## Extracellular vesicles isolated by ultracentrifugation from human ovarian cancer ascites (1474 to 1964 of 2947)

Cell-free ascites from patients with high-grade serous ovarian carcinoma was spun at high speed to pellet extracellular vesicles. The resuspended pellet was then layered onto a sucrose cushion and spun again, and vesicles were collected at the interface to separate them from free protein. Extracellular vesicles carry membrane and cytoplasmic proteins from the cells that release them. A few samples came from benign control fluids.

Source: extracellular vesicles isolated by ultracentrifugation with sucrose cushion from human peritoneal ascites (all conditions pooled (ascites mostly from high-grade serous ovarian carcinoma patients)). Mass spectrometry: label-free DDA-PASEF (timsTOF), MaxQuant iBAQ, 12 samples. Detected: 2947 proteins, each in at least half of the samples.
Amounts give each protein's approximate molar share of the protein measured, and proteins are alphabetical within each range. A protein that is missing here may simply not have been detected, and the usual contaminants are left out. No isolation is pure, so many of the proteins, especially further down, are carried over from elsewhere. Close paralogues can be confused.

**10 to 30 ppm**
Gene name,Description
ABCB6,ATP-binding cassette sub-family B member 6
ABCE1,ATP-binding cassette sub-family E member 1
ABHD14B,Putative protein-lysine deacylase ABHD14B
ACADVL,"Very long-chain specific acyl-CoA dehydrogenase, mitochondrial"
ACAT2,"Acetyl-CoA acetyltransferase, cytosolic"
ACE,Angiotensin-converting enzyme
ACSL3,Fatty acid CoA ligase Acsl3
ADAM17,Disintegrin and metalloproteinase domain-containing protein 17
ADAM9,Disintegrin and metalloproteinase domain-containing protein 9
ADD3,Gamma-adducin
ADGRG2,Adhesion G-protein coupled receptor G2
ADSS2,Adenylosuccinate synthetase isozyme 2
AFDN,Afadin
AGRN,Agrin
AHSA1,Activator of 90 kDa heat shock protein ATPase homolog 1
AK2,"Adenylate kinase 2, mitochondrial"
AKAP12,A-kinase anchor protein 12
ALDH2,"Aldehyde dehydrogenase, mitochondrial"
ALDH7A1,Alpha-aminoadipic semialdehyde dehydrogenase
ALG5,Dolichyl-phosphate beta-glucosyltransferase
ALOX5,Polyunsaturated fatty acid 5-lipoxygenase
ANKFY1,Rabankyrin-5
ANKRD28,Serine/threonine-protein phosphatase 6 regulatory ankyrin repeat subunit A
ANO10,Anoctamin-10
ANTXR2,Anthrax toxin receptor 2
AOX1,Aldehyde oxidase
APBB1IP,Amyloid beta A4 precursor protein-binding family B member 1-interacting protein
APEX1,DNA repair nuclease/redox regulator APEX1
APOBEC3C,DNA dC->dU-editing enzyme APOBEC-3C
APOL2,Apolipoprotein L2
APPL1,DCC-interacting protein 13-alpha
ARHGAP17,Rho GTPase-activating protein 17
ARHGEF1,Rho guanine nucleotide exchange factor 1
ARRB2,Beta-arrestin-2
ATG9A,Autophagy-related protein 9A
ATL2,Atlastin-2
ATP11A,Phospholipid-transporting ATPase IH
ATP13A1,Endoplasmic reticulum transmembrane helix translocase
ATP2C1,Calcium-transporting ATPase type 2C member 1
ATP6AP1,V-type proton ATPase subunit S1
ATP6V1C1,V-type proton ATPase subunit C 1
ATP6V1D,V-type proton ATPase subunit D
AZU1,Azurocidin
B4GALT1,"Beta-1,4-galactosyltransferase 1"
BAG2,BAG family molecular chaperone regulator 2
BAG5,BAG family molecular chaperone regulator 5
BAIAP2L1,BAR/IMD domain-containing adapter protein 2-like 1
BCHE,Cholinesterase
BDH2,Dehydrogenase/reductase SDR family member 6
BLVRA,Biliverdin reductase A
BPNT2,"Golgi-resident adenosine 3',5'-bisphosphate 3'-phosphatase"
C11orf54,Ester hydrolase C11orf54
CACYBP,Calcyclin-binding protein
CAPS,Calcyphosin
CAVIN2,Caveolae-associated protein 2
CCNYL1,Cyclin-Y-like protein 1
CCR2,C-C chemokine receptor type 2
CD3G,T-cell surface glycoprotein CD3 gamma chain
CD4,T-cell surface glycoprotein CD4
CD40,Tumor necrosis factor receptor superfamily member 5
CD47,Leukocyte surface antigen CD47
CD6,T-cell differentiation antigen CD6
CD7,T-cell antigen CD7
CD84,SLAM family member 5
CDH1,Cadherin-1
CDS2,Phosphatidate cytidylyltransferase 2
CEP164,Centrosomal protein of 164 kDa
CFD,Complement factor D
CFHR2,Complement factor H-related protein 2
CFHR5,Complement factor H-related protein 5
CHMP2A,Charged multivesicular body protein 2a
CHMP4A,Charged multivesicular body protein 4a
CLDN11,Claudin-11
CLDND1,Claudin domain-containing protein 1
CLEC12A,C-type lectin domain family 12 member A
CLPTM1L,Lipid scramblase CLPTM1L
CMBL,Carboxymethylenebutenolidase homolog
CMKLR1,Chemerin-like receptor 1
CMPK1,UMP-CMP kinase
CMYA5,Cardiomyopathy-associated protein 5
CNNM4,Metal transporter CNNM4
COL6A2,Collagen alpha-2(VI) chain
COLGALT1,Procollagen galactosyltransferase 1
COPS2,COP9 signalosome complex subunit 2
COPS3,COP9 signalosome complex subunit 3
COPS4,COP9 signalosome complex subunit 4
COPS5,COP9 signalosome complex subunit 5
CORO1B,Coronin-1B
COX4I1,"Cytochrome c oxidase subunit 4 isoform 1, mitochondrial"
CPM,Carboxypeptidase M
CPN1,Carboxypeptidase N catalytic chain
CPPED1,Serine/threonine-protein phosphatase CPPED1
CPT1A,"Carnitine O-palmitoyltransferase 1, liver isoform"
CRKL,Crk-like protein
CSNK1G1,Casein kinase I isoform gamma-1
CTDSP1,Carboxy-terminal domain RNA polymerase II polypeptide A small phosphatase 1
CTTN,Src substrate cortactin
CUL3,Cullin-3
CXCR4,C-X-C chemokine receptor type 4
CYC1,"Cytochrome c1, heme protein, mitochondrial"
CYFIP2,Cytoplasmic FMR1-interacting protein 2
CYP20A1,Cytochrome P450 20A1
CYP2S1,Cytochrome P450 2S1
CYRIA,CYFIP-related Rac1 interactor A
CZIB,CXXC motif containing zinc binding protein
DAB2,Disabled homolog 2
DCN,Decorin
DCTN1,Dynactin subunit 1
DERL2,Derlin-2
DGAT1,Diacylglycerol O-acyltransferase 1
DHRS7B,Dehydrogenase/reductase SDR family member 7B
DIAPH1,Protein diaphanous homolog 1
DLD,"Dihydrolipoyl dehydrogenase, mitochondrial"
DNAJA2,DnaJ homolog subfamily A member 2
DNAJB1,DnaJ homolog subfamily B member 1
DNAJC13,DnaJ homolog subfamily C member 13
DNAJC3,DnaJ homolog subfamily C member 3
DNM1L,Dynamin-1-like protein
DNM2,Dynamin-2
DNPH1,5-hydroxymethyl-dUMP N-hydrolase
DOCK2,Dedicator of cytokinesis protein 2
DPP3,Dipeptidyl peptidase 3
ECH1,"Delta(3,5)-Delta(2,4)-dienoyl-CoA isomerase, mitochondrial"
EFHD2,EF-hand domain-containing protein D2
EFNB1,Ephrin-B1
EIF2S1,Eukaryotic translation initiation factor 2 subunit 1
EIF3A,Eukaryotic translation initiation factor 3 subunit A
EIF3C/EIF3CL,Eukaryotic translation initiation factor 3 subunit C
EIF3G,Eukaryotic translation initiation factor 3 subunit G
EIF4A2,Eukaryotic initiation factor 4A-II
ELMO1,Engulfment and cell motility protein 1
EMC1,ER membrane protein complex subunit 1
EMD,Emerin
ENAH,Protein enabled homolog
ENDOD1,Endonuclease domain-containing 1 protein
ENO2,Gamma-enolase
ENPP4,Bis(5'-adenosyl)-triphosphatase ENPP4
ENTPD1,Ectonucleoside triphosphate diphosphohydrolase 1
EPB41L1,Band 4.1-like protein 1
EPHA2,Ephrin type-A receptor 2
EPHB3,Ephrin type-B receptor 3
EPHB4,Ephrin type-B receptor 4
EPRS1,Bifunctional glutamate/proline--tRNA ligase
EPS8L1,Epidermal growth factor receptor kinase substrate 8-like protein 1
EPS8L2,Epidermal growth factor receptor kinase substrate 8-like protein 2
ERBB2,Receptor tyrosine-protein kinase erbB-2
ERGIC3,Endoplasmic reticulum-Golgi intermediate compartment protein 3
ERLIN1,Erlin-1
ERMP1,Endoplasmic reticulum metallopeptidase 1
EXOC3,Exocyst complex component 3
EXOC4,Exocyst complex component 4
F13B,Coagulation factor XIII B chain
F5,Coagulation factor V
FAH,Fumarylacetoacetase
FAM114A1,Protein NOXP20
FARP1,"FERM, ARHGEF and pleckstrin domain-containing protein 1"
FASN,Fatty acid synthase
FBN1,Fibrillin-1
FCGR3A,Low affinity immunoglobulin gamma Fc region receptor III-A
FLVCR2,Choline/ethanolamine transporter FLVCR2
FSTL1,Follistatin-related protein 1
FUS,RNA-binding protein FUS
GALE,UDP-glucose 4-epimerase
GALK1,Galactokinase
GARS1,Glycine--tRNA ligase
GART,Trifunctional purine biosynthetic protein adenosine-3
GBE1,"1,4-alpha-glucan-branching enzyme"
GFPT1,Glutamine--fructose-6-phosphate aminotransferase [isomerizing] 1
GGCT,Gamma-glutamylcyclotransferase
GIMAP1,GTPase IMAP family member 1
GLIPR1,Glioma pathogenesis-related protein 1
GLOD4,Glyoxalase domain-containing protein 4
GLRX3,Glutaredoxin-3
GNPDA1,Glucosamine-6-phosphate deaminase 1
GOLIM4,Golgi integral membrane protein 4
GOLM1,Golgi membrane protein 1
GOLM2,Protein GOLM2
GOLPH3,Golgi phosphoprotein 3
GOSR1,Golgi SNAP receptor complex member 1
GPD1,"Glycerol-3-phosphate dehydrogenase [NAD(+)], cytoplasmic"
GPR89B/GPR89A,Golgi pH regulator B
GPX3,Glutathione peroxidase 3
GPX7,Glutathione peroxidase 7
GRK6,G protein-coupled receptor kinase 6
GSTM1/GSTM4,Glutathione S-transferase Mu 1
HAS1,Hyaluronan synthase 1
HEBP2,Heme-binding protein 2
HEG1,Protein HEG homolog 1
HINT3,Adenosine 5'-monophosphoramidase HINT3
HK3,Hexokinase-3
HLA-DMA,"HLA class II histocompatibility antigen, DM alpha chain"
HLA-DQA1,"HLA class II histocompatibility antigen, DQ alpha 1 chain"
HMOX1,Heme oxygenase 1
HNRNPD,Heterogeneous nuclear ribonucleoprotein D0
HNRNPH1,Heterogeneous nuclear ribonucleoprotein H
HNRNPL,Heterogeneous nuclear ribonucleoprotein L
HNRNPM,Heterogeneous nuclear ribonucleoprotein M
HNRNPU,Heterogeneous nuclear ribonucleoprotein U
HSD17B6,17-beta-hydroxysteroid dehydrogenase type 6
HSPA12A,Heat shock 70 kDa protein 12A
HSPB6,Heat shock protein beta-6
HSPE1,"10 kDa heat shock protein, mitochondrial"
HTRA1,Serine protease HTRA1
HYCC1,Hyccin
IAH1,Isoamyl acetate-hydrolyzing esterase 1 homolog
IARS1,"Isoleucine--tRNA ligase, cytoplasmic"
ICAM2,Intercellular adhesion molecule 2
IDH2,"Isocitrate dehydrogenase [NADP], mitochondrial"
IFIT1,Antiviral innate immune response effector IFIT1
IGFBP2,Insulin-like growth factor-binding protein 2
IGHD,Immunoglobulin heavy constant delta
IGHV3-38-3,Probable non-functional immunoglobulin heavy variable 3-38-3
IGHV3-53/IGHV3-66,Immunoglobulin heavy variable 3-53
IGLC3,Immunoglobulin lambda constant 3
IGLV5-39/IGLV5-45,Immunoglobulin lambda variable 5-39
IL1R1,Interleukin-1 receptor type 1
IL6ST,Interleukin-6 receptor subunit beta
IMMT,MICOS complex subunit MIC60
INF2,Inverted formin-2
IPO7,Importin-7
ISLR,Immunoglobulin superfamily containing leucine-rich repeat protein
ISYNA1,Inositol-3-phosphate synthase 1
ITFG1,T-cell immunomodulatory protein
ITGA2B,Integrin alpha-IIb
ITGA4,Integrin alpha-4
ITGA6,Integrin alpha-6
ITGB1BP1,Integrin beta-1-binding protein 1
ITGB6,Integrin beta-6
ITGB8,Integrin beta-8
KARS1,Lysine--tRNA ligase
KIAA2013,Uncharacterized protein KIAA2013
KRIT1,Krev interaction trapped protein 1
LANCL2,LanC-like protein 2
LAT,Linker for activation of T-cells family member 1
LHPP,Phospholysine phosphohistidine inorganic pyrophosphate phosphatase
LILRB2,Leukocyte immunoglobulin-like receptor subfamily B member 2
LMAN2L,VIP36-like protein
LMF2,Lipase maturation factor 2
LNPK,Endoplasmic reticulum junction formation protein lunapark
LPCAT1,Lysophosphatidylcholine acyltransferase 1
LPCAT2,Lysophosphatidylcholine acyltransferase 2
LRATD2,Protein LRATD2
LRPAP1,Alpha-2-macroglobulin receptor-associated protein
LRRC1,Leucine-rich repeat-containing protein 1
LRRC47,Leucine-rich repeat-containing protein 47
LSM2,U6 snRNA-associated Sm-like protein LSm2
LSP1,Lymphocyte-specific protein 1
LTBR,Tumor necrosis factor receptor superfamily member 3
LY75,Lymphocyte antigen 75
LYPLA1,Acyl-protein thioesterase 1
MACROH2A1,Core histone macro-H2A.1
MAN2A1,Alpha-mannosidase 2
MAP2K1,Dual specificity mitogen-activated protein kinase kinase 1
MARCO,Macrophage receptor MARCO
MARK2,Serine/threonine-protein kinase MARK2
MARS1,"Methionine--tRNA ligase, cytoplasmic"
MARVELD1,MARVEL domain-containing protein 1
MAT2A,S-adenosylmethionine synthase isoform type-2
MBL2,Mannose-binding protein C
MFSD10,Major facilitator superfamily domain-containing protein 10
MGRN1,E3 ubiquitin-protein ligase MGRN1
MME,Neprilysin
MMP14,Matrix metalloproteinase-14
MMP9,Matrix metalloproteinase-9
MPI,Mannose-6-phosphate isomerase
MPP7,MAGUK p55 subfamily member 7
MPST,3-mercaptopyruvate sulfurtransferase
MT-ND1,NADH-ubiquinone oxidoreductase chain 1
MUC16,Mucin-16
MYH14,Myosin-14
MYO1F,Unconventional myosin-If
NANS,N-acetylneuraminate-9-phosphate synthase
NAP1L4,Nucleosome assembly protein 1-like 4
NCAM1,Neural cell adhesion molecule 1
NDRG2,Protein NDRG2
NDUFA13,NADH dehydrogenase [ubiquinone] 1 alpha subcomplex subunit 13
NGFR,Tumor necrosis factor receptor superfamily member 16
NIT2,Omega-amidase NIT2
NPC2,NPC intracellular cholesterol transporter 2
NPM1,Nucleophosmin
NSDHL,"Sterol-4-alpha-carboxylate 3-dehydrogenase, decarboxylating"
NSF,Vesicle-fusing ATPase
NUDC,Nuclear migration protein nudC
NUDT5,ADP-sugar pyrophosphatase
ODR4,Protein odr-4 homolog
ORAI1,Calcium release-activated calcium channel protein 1
OSBP,Oxysterol-binding protein 1
OXSR1,Serine/threonine-protein kinase OSR1
P2RX4,P2X purinoceptor 4
P3H1,Prolyl 3-hydroxylase 1
P4HA2,Prolyl 4-hydroxylase subunit alpha-2
PACSIN3,Protein kinase C and casein kinase substrate in neurons protein 3
PAFAH1B1,Platelet-activating factor acetylhydrolase IB subunit beta
PAK2,Serine/threonine-protein kinase PAK 2
PALM,Paralemmin-1
PANX1,Pannexin-1
PARD6B,Partitioning defective 6 homolog beta
PARVA,Alpha-parvin
PBXIP1,Pre-B-cell leukemia transcription factor-interacting protein 1
PDGFRA,Platelet-derived growth factor receptor alpha
PDIA5,Protein disulfide-isomerase A5
PDLIM5,PDZ and LIM domain protein 5
PEDS1,Plasmanylethanolamine desaturase 1
PELP1,"Proline-, glutamic acid- and leucine-rich protein 1"
PEPD,Xaa-Pro dipeptidase
PEX11B,Peroxisomal membrane protein 11B
PFKM,"ATP-dependent 6-phosphofructokinase, muscle type"
PFN2,Profilin-2
PHPT1,14 kDa phosphohistidine phosphatase
PIP4K2C,Phosphatidylinositol 5-phosphate 4-kinase type-2 gamma
PIP5K1A,Phosphatidylinositol 4-phosphate 5-kinase type-1 alpha
PIP5K1C,Phosphatidylinositol 4-phosphate 5-kinase type-1 gamma
PKP2,Plakophilin-2
PLA2G2A,"Phospholipase A2, membrane associated"
PLCB3,"1-phosphatidylinositol 4,5-bisphosphate phosphodiesterase beta-3"
PLIN1,Perilipin-1
PLIN3,Perilipin-3
PLOD2,"Procollagen-lysine,2-oxoglutarate 5-dioxygenase 2"
PLXNA1,Plexin-A1
POGLUT3,Protein O-glucosyltransferase 3
PPIP5K2,Inositol hexakisphosphate and diphosphoinositol-pentakisphosphate kinase 2
PPP6C,Serine/threonine-protein phosphatase 6 catalytic subunit
PRG2,Bone marrow proteoglycan
PRKAA1,5'-AMP-activated protein kinase catalytic subunit alpha-1
PRKAG1,5'-AMP-activated protein kinase subunit gamma-1
PRKCA,Protein kinase C alpha type
PRKDC,DNA-dependent protein kinase catalytic subunit
PRMT1,Protein arginine N-methyltransferase 1
PRNP,Major prion protein
PRPF19,Pre-mRNA-processing factor 19
PRPS1,Ribose-phosphate pyrophosphokinase 1
PRSS8,Prostasin
PRXL2B,Prostamide/prostaglandin F synthase
PSEN1,Presenilin-1
PSMB7,Proteasome subunit beta type-7
PSMB9,Proteasome subunit beta type-9
PSMC3,26S proteasome regulatory subunit 6A
PSMC4,26S proteasome regulatory subunit 6B
PSMC5,26S proteasome regulatory subunit 8
PSMD1,26S proteasome non-ATPase regulatory subunit 1
PSMD10,26S proteasome non-ATPase regulatory subunit 10
PSMD11,26S proteasome non-ATPase regulatory subunit 11
PSMD12,26S proteasome non-ATPase regulatory subunit 12
PSMD14,26S proteasome non-ATPase regulatory subunit 14
PSMD3,26S proteasome non-ATPase regulatory subunit 3
PSMD6,26S proteasome non-ATPase regulatory subunit 6
PSMF1,Proteasome inhibitor PI31 subunit
PTGR1,Prostaglandin reductase 1
PTPA,Serine/threonine-protein phosphatase 2A activator
PTPRF,Receptor-type tyrosine-protein phosphatase F
PURA,Transcriptional activator protein Pur-alpha
PYGB,"Glycogen phosphorylase, brain form"
PYGL,"Glycogen phosphorylase, liver form"
QARS1,Glutamine--tRNA ligase
RAB27B,Ras-related protein Rab-27B
RAB2B,Ras-related protein Rab-2B
RAB32,Ras-related protein Rab-32
RAB6D/RAB6C,Ras-related protein Rab-6D
RAD23B,UV excision repair protein RAD23 homolog B
RBP4,Retinol-binding protein 4
RCN2,Reticulocalbin-2
RCN3,Reticulocalbin-3
RDH14,Retinol dehydrogenase 14
RECK,Reversion-inducing cysteine-rich protein with Kazal motifs
RETSAT,"All-trans-retinol 13,14-reductase"
RHBDF2,Inactive rhomboid protein 2
RHEB,GTP-binding protein Rheb
RHOC,Rho-related GTP-binding protein RhoC
RHOF,Rho-related GTP-binding protein RhoF
RHPN2,Rhophilin-2
RNASE3,Eosinophil cationic protein
RNF149,E3 ubiquitin-protein ligase RNF149
RO60,RNA-binding protein RO60
ROR1,Inactive tyrosine-protein kinase transmembrane receptor ROR1
ROR2,Tyrosine-protein kinase transmembrane receptor ROR2
RPE,Ribulose-phosphate 3-epimerase
RPL13,Large ribosomal subunit protein eL13
RPL13A,Large ribosomal subunit protein uL13
RPL26/RPL26L1,Large ribosomal subunit protein uL24
RPS19,Small ribosomal subunit protein eS19
RPS21,Small ribosomal subunit protein eS21
RPS23,Small ribosomal subunit protein uS12
RPS25,Small ribosomal subunit protein eS25
RPS6,Small ribosomal subunit protein eS6
RPS6KA3,Ribosomal protein S6 kinase alpha-3
RRAGC/RRAGD,Ras-related GTP-binding protein C
RRBP1,Ribosome-binding protein 1
RSU1,Ras suppressor protein 1
RTCB,RNA-splicing ligase RtcB homolog
SAMHD1,Deoxynucleoside triphosphate triphosphohydrolase SAMHD1
SCP2,Sterol carrier protein 2
SCRIB,Protein scribble homolog
SDC4,Syndecan-4
SDF2,Stromal cell-derived factor 2
SDF4,45 kDa calcium-binding protein
SDHC,"Succinate dehydrogenase cytochrome b560 subunit, mitochondrial"
SEC23B,Protein transport protein Sec23B
SEL1L,Protein sel-1 homolog 1
SEPTIN10,Septin-10
SEPTIN8,Septin-8
SERPINB9,Serpin B9
SERPINE1,Plasminogen activator inhibitor 1
SET/SETSIP,Protein SET
SFXN3,Sideroflexin-3
SGPL1,Sphingosine-1-phosphate lyase 1
SH3BGRL,Adapter SH3BGRL
SH3BP4,SH3 domain-binding protein 4
SH3GLB1,Endophilin-B1
SIGLEC1,Sialoadhesin
SLC1A4,Neutral amino acid transporter A
SLC25A1,"Tricarboxylate transport protein, mitochondrial"
SLC25A24,Mitochondrial adenyl nucleotide antiporter SLC25A24
SLC40A1,Ferroportin
SLC44A4,Choline transporter-like protein 4
SLC4A2,Anion exchange protein 2
SLC66A2,Solute carrier family 66 member 2
SLC66A3,Solute carrier family 66 member 3
SLC7A7,Y+L amino acid transporter 1
SLC8A1,Sodium/calcium exchanger 1
SND1,Staphylococcal nuclease domain-containing protein 1
SNRPE,Small nuclear ribonucleoprotein E
SNX18,Sorting nexin-18
SNX2,Sorting nexin-2
SNX5,Sorting nexin-5
SNX6,Sorting nexin-6
SNX9,Sorting nexin-9
SORT1,Sortilin
SPR,Sepiapterin reductase
SPRYD7,SPRY domain-containing protein 7
SRGAP2/SRGAP2C/SRGAP2B,SLIT-ROBO Rho GTPase-activating protein 2
ST14,Suppressor of tumorigenicity 14 protein
STAB1,Stabilin-1
STAM2,Signal transducing adapter molecule 2
STAT2,Signal transducer and activator of transcription 2
STEAP1,STEAP1 protein
STEAP2,Metalloreductase STEAP2
STEAP3,Metalloreductase STEAP3
STIM1,Stromal interaction molecule 1
STOML2,"Stomatin-like protein 2, mitochondrial"
STRAP,Serine-threonine kinase receptor-associated protein
STX2,Syntaxin-2
STX6,Syntaxin-6
STXBP1,Syntaxin-binding protein 1
SUMF2,Inactive C-alpha-formylglycine-generating enzyme 2
SUSD2,Sushi domain-containing protein 2
SYK,Tyrosine-protein kinase SYK
SYNCRIP,Heterogeneous nuclear ribonucleoprotein Q
TALDO1,Transaldolase
TARS1,"Threonine--tRNA ligase 1, cytoplasmic"
TAX1BP3,Tax1-binding protein 3
TES,Testin
TEX10,Testis-expressed protein 10
TKFC,Triokinase/FMN cyclase
TMEM106B,Transmembrane protein 106B
TMEM222,Transmembrane protein 222
TMEM68,DGAT1/2-independent enzyme synthesizing storage lipids
TMEM87B,Transmembrane protein 87B
TMPPE,Transmembrane protein with metallophosphoesterase domain
TOM1,Target of Myb1 membrane trafficking protein
TOMM22,Mitochondrial import receptor subunit TOM22 homolog
TP53I3,Quinone oxidoreductase PIG3
TPD52L2,Tumor protein D54
TPP2,Tripeptidyl-peptidase 2
TPPP3,Tubulin polymerization-promoting protein family member 3
TRAPPC3,Trafficking protein particle complex subunit 3
TRB/TRBC1/TRBC2,T cell receptor beta chain MC.7.G5
TRIM25,E3 ubiquitin/ISG15 ligase TRIM25
TSPO,Translocator protein
TUBB3,Tubulin beta-3 chain
TUFM,"Elongation factor Tu, mitochondrial"
TXNDC12,Thioredoxin domain-containing protein 12
TXNRD1,"Thioredoxin reductase 1, cytoplasmic"
UBXN4,UBX domain-containing protein 4
UBXN6,UBX domain-containing protein 6
UQCRC1,"Cytochrome b-c1 complex subunit 1, mitochondrial"
UROD,Uroporphyrinogen decarboxylase
USP14,Ubiquitin carboxyl-terminal hydrolase 14
VANGL1,Vang-like protein 1
VARS1,Valine--tRNA ligase
VBP1,Prefoldin subunit 3
VNN1,Pantetheinase
VPS26A,Vacuolar protein sorting-associated protein 26A
VPS45,Vacuolar protein sorting-associated protein 45
VPS9D1,VPS9 domain-containing protein 1
VSIR,V-type immunoglobulin domain-containing suppressor of T-cell activation
VTCN1,V-set domain-containing T-cell activation inhibitor 1
WLS,Protein wntless homolog
XPNPEP1,Xaa-Pro aminopeptidase 1
ZC3HAV1,Zinc finger CCCH-type antiviral protein 1
ZDHHC20,Palmitoyltransferase ZDHHC20
ZW10,Centromere/kinetochore protein zw10 homolog